== Octulose 1,8-bisphosphate ==

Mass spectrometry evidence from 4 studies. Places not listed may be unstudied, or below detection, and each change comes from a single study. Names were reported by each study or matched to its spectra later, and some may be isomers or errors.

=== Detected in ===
- cultured cells (Saccharomyces cerevisiae)	2 studies
- hematopoietic stem and progenitor cells (Mus musculus)	1 study

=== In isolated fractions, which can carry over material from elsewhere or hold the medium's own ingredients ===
- culture medium (Mus musculus)	1 study

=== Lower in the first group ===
- 6 h after SAM withdrawal vs 0 h — SAM1 SAM2 double-knockout Saccharomyces cerevisiae cells (CEN.PK) — 2.3-fold (n=3)